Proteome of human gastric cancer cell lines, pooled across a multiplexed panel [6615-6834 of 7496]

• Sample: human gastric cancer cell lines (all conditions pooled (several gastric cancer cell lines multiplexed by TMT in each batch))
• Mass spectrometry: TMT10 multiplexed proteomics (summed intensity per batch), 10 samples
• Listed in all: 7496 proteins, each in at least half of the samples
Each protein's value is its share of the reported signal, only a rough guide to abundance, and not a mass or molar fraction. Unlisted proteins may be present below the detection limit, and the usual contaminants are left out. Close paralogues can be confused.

Rank	Gene	Protein	Share (ppm)	Detected in
6615	SRCIN1	SRC kinase signaling inhibitor 1	0.73	8/10
6616	CRTC3	CREB-regulated transcription coactivator 3	0.73	9/10
6617	SELENON	Selenoprotein N	0.73	7/10
6618	MZT1	Mitotic-spindle organizing protein 1	0.72	6/10
6619	GNPDA2	Glucosamine-6-phosphate deaminase 2	0.72	8/10
6620	MAP2K7	Dual specificity mitogen-activated protein kinase kinase 7	0.72	8/10
6621	MBTPS1	Membrane-bound transcription factor site-1 protease	0.72	10/10
6622	RABGAP1L	Rab GTPase-activating protein 1-like	0.72	7/10
6623	CDKN1B	Cyclin-dependent kinase inhibitor 1B	0.72	9/10
6624	WDR91	WD repeat-containing protein 91	0.72	7/10
6625	S100A9	Protein S100-A9	0.72	5/10
6626	TGS1	Trimethylguanosine synthase	0.72	9/10
6627	ZFYVE21	Zinc finger FYVE domain-containing protein 21	0.72	8/10
6628	POGK	Pogo transposable element with KRAB domain	0.72	6/10
6629	KANSL3	KAT8 regulatory NSL complex subunit 3	0.72	10/10
6630	PLPP3	Phospholipid phosphatase 3	0.72	6/10
6631	SSX1	Protein SSX1	0.72	5/10
6632	KBTBD11	Kelch repeat and BTB domain-containing protein 11	0.72	9/10
6633	TINAGL1	Tubulointerstitial nephritis antigen-like	0.72	8/10
6634	DNAL1	Dynein axonemal light chain 1	0.72	9/10
6635	TPRKB	EKC/KEOPS complex subunit TPRKB	0.71	9/10
6636	NBEAL1	Neurobeachin-like protein 1	0.71	9/10
6637	KLF4	Krueppel-like factor 4	0.71	7/10
6638	MOCS2	Molybdopterin synthase catalytic subunit	0.71	7/10
6639	TICRR	Treslin	0.71	6/10
6640	MMP15	Matrix metalloproteinase-15	0.71	9/10
6641	ROBO1	Roundabout homolog 1	0.71	6/10
6642	NPAT	Protein NPAT	0.71	8/10
6643	NAB1	NGFI-A-binding protein 1	0.7	7/10
6644	MITD1	MIT domain-containing protein 1	0.7	7/10
6645	TGIF1/TGIF2	Homeobox protein TGIF1	0.7	7/10
6646	MBD4	Methyl-CpG-binding domain protein 4	0.7	9/10
6647	UBR3	E3 ubiquitin-protein ligase UBR3	0.7	9/10
6648	MTRFR	Mitochondrial translation release factor in rescue	0.7	7/10
6649	RBBP8	DNA endonuclease RBBP8	0.7	8/10
6650	BRCA1	Breast cancer type 1 susceptibility protein	0.7	9/10
6651	UBTD1	Ubiquitin domain-containing protein 1	0.7	10/10
6652	RNF169	E3 ubiquitin-protein ligase RNF169	0.7	9/10
6653	WDR35	WD repeat-containing protein 35	0.69	7/10
6654	SLC20A1	Sodium-dependent phosphate transporter 1	0.69	8/10
6655	ZFPM1	Zinc finger protein ZFPM1	0.69	9/10
6656	MBTPS2	Membrane-bound transcription factor site-2 protease	0.69	10/10
6657	MPP1	55 kDa erythrocyte membrane protein	0.69	7/10
6658	GORAB	RAB6-interacting golgin	0.69	8/10
6659	SPG11	Spatacsin	0.69	10/10
6660	WDR73	Integrator complex assembly factor WDR73	0.69	8/10
6661	GTF2IRD1	General transcription factor II-I repeat domain-containing protein 1	0.69	10/10
6662	MAF1	Repressor of RNA polymerase III transcription MAF1 homolog	0.69	6/10
6663	TAPBPL	Tapasin-related protein	0.68	9/10
6664	MANEA	Glycoprotein endo-alpha-1,2-mannosidase	0.68	6/10
6665	EFHD1	EF-hand domain-containing protein D1	0.68	7/10
6666	MSX2	Homeobox protein MSX-2	0.68	7/10
6667	LIMK2	LIM domain kinase 2	0.68	9/10
6668	GRK6	G protein-coupled receptor kinase 6	0.68	7/10
6669	GPN3	GPN-loop GTPase 3	0.68	9/10
6670	MCM10	Protein MCM10 homolog	0.68	7/10
6671	ARHGEF40	Rho guanine nucleotide exchange factor 40	0.68	8/10
6672	SYTL4	Synaptotagmin-like protein 4	0.68	7/10
6673	GRAMD1A	Protein Aster-A	0.67	7/10
6674	SEMA4C	Semaphorin-4C	0.67	7/10
6675	ZDHHC7	Palmitoyltransferase ZDHHC7	0.67	6/10
6676	KDM5A	Lysine-specific demethylase 5A	0.67	8/10
6677	DENND6A	Protein DENND6A	0.67	6/10
6678	TADA3	Transcriptional adapter 3	0.67	7/10
6679	LMBR1	Limb region 1 protein homolog	0.67	8/10
6680	ATN1	Atrophin-1	0.67	8/10
6681	BLTP2	Bridge-like lipid transfer protein family member 2	0.67	10/10
6682	PTCD2	Pentatricopeptide repeat-containing protein 2, mitochondrial	0.67	7/10
6683	ZNF131	Zinc finger protein 131	0.67	9/10
6684	BUB1B	Mitotic checkpoint serine/threonine-protein kinase BUB1 beta	0.66	10/10
6685	SIDT2	SID1 transmembrane family member 2	0.66	8/10
6686	MINDY3	Ubiquitin carboxyl-terminal hydrolase MINDY-3	0.66	8/10
6687	OBSL1	Obscurin-like protein 1	0.66	7/10
6688	BRPF3	Bromodomain and PHD finger-containing protein 3	0.66	10/10
6689	TMEM248	Transmembrane protein 248	0.66	10/10
6690	ZNF407	Zinc finger protein 407	0.66	7/10
6691	GIGYF1	GRB10-interacting GYF protein 1	0.66	9/10
6692	ARHGAP39	Rho GTPase-activating protein 39	0.66	9/10
6693	BLTP3A	Bridge-like lipid transfer protein family member 3A	0.66	10/10
6694	CHURC1	Protein Churchill	0.65	6/10
6695	SNRNP48	U11/U12 small nuclear ribonucleoprotein 48 kDa protein	0.65	10/10
6696	TRAPPC10	Trafficking protein particle complex subunit 10	0.65	8/10
6697	LZTS2	Leucine zipper putative tumor suppressor 2	0.65	9/10
6698	SLF2	SMC5-SMC6 complex localization factor protein 2	0.65	7/10
6699	PARP16	Protein mono-ADP-ribosyltransferase PARP16	0.65	9/10
6700	RHBDD2	Rhomboid domain-containing protein 2	0.65	9/10
6701	MANSC1	MANSC domain-containing protein 1	0.65	9/10
6702	SLC2A8	Solute carrier family 2, facilitated glucose transporter member 8	0.65	6/10
6703	ATP7A	Copper-transporting ATPase 1	0.65	9/10
6704	AP4B1	AP-4 complex subunit beta-1	0.65	9/10
6705	SREBF1	Sterol regulatory element-binding protein 1	0.65	7/10
6706	FGFR4	Fibroblast growth factor receptor 4	0.64	5/10
6707	DOP1A	Protein DOP1A	0.64	7/10
6708	STRA6	Receptor for retinol uptake STRA6	0.64	6/10
6709	CHCHD5	Coiled-coil-helix-coiled-coil-helix domain-containing protein 5	0.64	7/10
6710	SLC7A2	Cationic amino acid transporter 2	0.64	7/10
6711	SUOX	Sulfite oxidase, mitochondrial	0.64	8/10
6712	DDX3Y	ATP-dependent RNA helicase DDX3Y	0.64	7/10
6713	DIP2A	Disco-interacting protein 2 homolog A	0.64	9/10
6714	SECISBP2	Selenocysteine insertion sequence-binding protein 2	0.64	6/10
6715	ZNF8	Zinc finger protein 8	0.64	8/10
6716	KCTD3	BTB/POZ domain-containing protein KCTD3	0.64	8/10
6717	PLPP6	Polyisoprenoid diphosphate/phosphate phosphohydrolase PLPP6	0.64	8/10
6718	DPEP1	Dipeptidase 1	0.64	5/10
6719	ST3GAL1	CMP-N-acetylneuraminate-beta-galactosamide-alpha-2,3-sialyltransferase 1	0.64	7/10
6720	MED9	Mediator of RNA polymerase II transcription subunit 9	0.64	6/10
6721	HEMK2	Methyltransferase HEMK2	0.64	5/10
6722	CDK18	Cyclin-dependent kinase 18	0.64	8/10
6723	ABHD5	1-acylglycerol-3-phosphate O-acyltransferase ABHD5	0.63	10/10
6724	SLC25A44	Solute carrier family 25 member 44	0.63	7/10
6725	PFKFB3	6-phosphofructo-2-kinase/fructose-2,6-bisphosphatase 3	0.63	9/10
6726	DSG3	Desmoglein-3	0.63	8/10
6727	MEA1	Male-enhanced antigen 1	0.63	7/10
6728	NANP	N-acylneuraminate-9-phosphatase	0.63	8/10
6729	MID1IP1	Mid1-interacting protein 1	0.63	7/10
6730	CD68	Macrosialin	0.63	5/10
6731	EPB41L4B	Band 4.1-like protein 4B	0.62	6/10
6732	LYRM1	LYR motif-containing protein 1	0.62	6/10
6733	NFX1	Transcriptional repressor NF-X1	0.62	10/10
6734	GFAP	Glial fibrillary acidic protein	0.62	5/10
6735	TYSND1	Peroxisomal leader peptide-processing protease	0.62	6/10
6736	NOMO1	BOS complex subunit NOMO1	0.62	6/10
6737	UBE2J2	Ubiquitin-conjugating enzyme E2 J2	0.62	8/10
6738	TERF1	Telomeric repeat-binding factor 1	0.62	10/10
6739	TNFRSF1A	Tumor necrosis factor receptor superfamily member 1A	0.62	10/10
6740	PEX6	Peroxisomal ATPase PEX6	0.62	7/10
6741	HTRA1	Serine protease HTRA1	0.62	7/10
6742	DYM	Dymeclin	0.62	5/10
6743	RFXAP	Regulatory factor X-associated protein	0.62	10/10
6744	AQP5	Aquaporin-5	0.61	5/10
6745	GPATCH2	G patch domain-containing protein 2	0.61	7/10
6746	NME7	Nucleoside diphosphate kinase homolog 7	0.61	8/10
6747	FAR2	Fatty acyl-CoA reductase 2	0.61	9/10
6748	ZFAND5	AN1-type zinc finger protein 5	0.61	7/10
6749	ZNF773/ZNF154/ZNF419/…	Zinc finger protein 773	0.61	10/10
6750	CRTC1	CREB-regulated transcription coactivator 1	0.61	7/10
6751	ATXN1	Ataxin-1	0.61	6/10
6752	NFATC2	Nuclear factor of activated T-cells, cytoplasmic 2	0.61	8/10
6753	CMIP	C-Maf-inducing protein	0.61	9/10
6754	UBA7	Ubiquitin-like modifier-activating enzyme 7	0.61	9/10
6755	RCOR2	REST corepressor 2	0.6	8/10
6756	PLSCR3	Phospholipid scramblase 3	0.6	10/10
6757	RALGPS2	Ras-specific guanine nucleotide-releasing factor RalGPS2	0.6	8/10
6758	MYBL2	Myb-related protein B	0.6	8/10
6759	BLOC1S5	Biogenesis of lysosome-related organelles complex 1 subunit 5	0.6	5/10
6760	CPNE2	Copine-2	0.6	10/10
6761	HERC1	Probable E3 ubiquitin-protein ligase HERC1	0.6	8/10
6762	SIKE1	Suppressor of IKBKE 1	0.6	6/10
6763	SKA3	Spindle and kinetochore-associated protein 3	0.6	7/10
6764	CYP4F11	Cytochrome P450 4F11	0.6	6/10
6765	RAF1	RAF proto-oncogene serine/threonine-protein kinase	0.6	6/10
6766	SMPD2	Sphingomyelin phosphodiesterase 2	0.59	8/10
6767	EXTL3	Exostosin-like 3	0.59	10/10
6768	GON4L	GON-4-like protein	0.59	8/10
6769	HSPA12A	Heat shock 70 kDa protein 12A	0.59	9/10
6770	KHNYN	Protein KHNYN	0.59	9/10
6771	LIPC	Hepatic triacylglycerol lipase	0.59	6/10
6772	LARP1B	La-related protein 1B	0.59	7/10
6773	TNRC18	Trinucleotide repeat-containing gene 18 protein	0.59	7/10
6774	RNF126	E3 ubiquitin-protein ligase RNF126	0.59	10/10
6775	NUDT6	Nucleoside diphosphate-linked moiety X motif 6	0.59	5/10
6776	MALT1	Mucosa-associated lymphoid tissue lymphoma translocation protein 1	0.58	9/10
6777	ZNF611	Zinc finger protein 611	0.58	8/10
6778	REXO1	RNA exonuclease 1 homolog	0.58	7/10
6779	CDHR2	Cadherin-related family member 2	0.58	7/10
6780	RLIM	E3 ubiquitin-protein ligase RLIM	0.58	7/10
6781	IFIT1	Antiviral innate immune response effector IFIT1	0.58	7/10
6782	KANSL1	KAT8 regulatory NSL complex subunit 1	0.58	8/10
6783	CGREF1	Cell growth regulator with EF hand domain protein 1	0.58	6/10
6784	PPP1R12C	Protein phosphatase 1 regulatory subunit 12C	0.58	6/10
6785	STK17B	Serine/threonine-protein kinase 17B	0.58	7/10
6786	MAP3K1	Mitogen-activated protein kinase kinase kinase 1	0.58	7/10
6787	UBTD2	Ubiquitin domain-containing protein 2	0.58	8/10
6788	GMIP	GEM-interacting protein	0.58	9/10
6789	AMDHD2	N-acetylglucosamine-6-phosphate deacetylase	0.57	7/10
6790	CERS5	Ceramide synthase 5	0.57	6/10
6791	SAV1	Protein salvador homolog 1	0.57	7/10
6792	STAMBPL1	AMSH-like protease	0.57	7/10
6793	BCL11B	B-cell lymphoma/leukemia 11B	0.57	6/10
6794	XPA	DNA repair protein complementing XP-A cells	0.56	7/10
6795	PLPP1	Phospholipid phosphatase 1	0.56	7/10
6796	CRYAB	Alpha-crystallin B chain	0.56	5/10
6797	UBAP1	Ubiquitin-associated protein 1	0.56	9/10
6798	NCOA4	Nuclear receptor coactivator 4	0.56	7/10
6799	KCNAB2	Voltage-gated potassium channel subunit beta-2	0.56	7/10
6800	PTPN14	Tyrosine-protein phosphatase non-receptor type 14	0.56	7/10
6801	POLR3G	DNA-directed RNA polymerase III subunit RPC7	0.56	9/10
6802	PHF21A	PHD finger protein 21A	0.56	8/10
6803	SLC26A2	Sulfate transporter	0.56	10/10
6804	METTL5	rRNA N(6)-adenosine-methyltransferase METTL5	0.56	6/10
6805	UBN1	Ubinuclein-1	0.56	8/10
6806	TRIM44	Tripartite motif-containing protein 44	0.55	7/10
6807	CIR1	Corepressor interacting with RBPJ 1	0.55	10/10
6808	ZNF362	Zinc finger protein 362	0.55	8/10
6809	GK5	Glycerol kinase 5	0.55	9/10
6810	SPNS1	Protein spinster homolog 1	0.55	9/10
6811	BRWD1	Bromodomain and WD repeat-containing protein 1	0.55	8/10
6812	SEC61A2	Protein transport protein Sec61 subunit alpha isoform 2	0.55	7/10
6813	GNPTAB	N-acetylglucosamine-1-phosphotransferase subunits alpha/beta	0.55	9/10
6814	SERPINB8	Serpin B8	0.55	8/10
6815	KRTCAP3	Keratinocyte-associated protein 3	0.55	5/10
6816	GFPT2	Glutamine--fructose-6-phosphate aminotransferase [isomerizing] 2	0.55	5/10
6817	ESCO2	N-acetyltransferase ESCO2	0.55	6/10
6818	MFSD5	Molybdate-anion transporter	0.54	6/10
6819	CALCOCO1	Calcium-binding and coiled-coil domain-containing protein 1	0.54	8/10
6820	HEATR6	HEAT repeat-containing protein 6	0.54	8/10
6821	MANEAL	Glycoprotein endo-alpha-1,2-mannosidase-like protein	0.54	8/10
6822	TCF3	Transcription factor E2-alpha	0.54	6/10
6823	FBXW11/BTRC	F-box/WD repeat-containing protein 11	0.54	10/10
6824	MARVELD2	MARVEL domain-containing protein 2	0.54	6/10
6825	RNF34	E3 ubiquitin-protein ligase RNF34	0.54	8/10
6826	DHX32	Putative pre-mRNA-splicing factor ATP-dependent RNA helicase DHX32	0.54	8/10
6827	KAT6B	Histone acetyltransferase KAT6B	0.54	8/10
6828	JADE1	Protein Jade-1	0.54	7/10
6829	DHX34	Probable ATP-dependent RNA helicase DHX34	0.53	7/10
6830	ZBTB1	Zinc finger and BTB domain-containing protein 1	0.53	9/10
6831	ATG101	Autophagy-related protein 101	0.53	7/10
6832	C1orf226	Uncharacterized protein C1orf226	0.53	6/10
6833	AMMECR1/AMMECR1L	Nuclear protein AMMECR1	0.53	10/10
6834	ELF4	ETS-related transcription factor Elf-4	0.53	5/10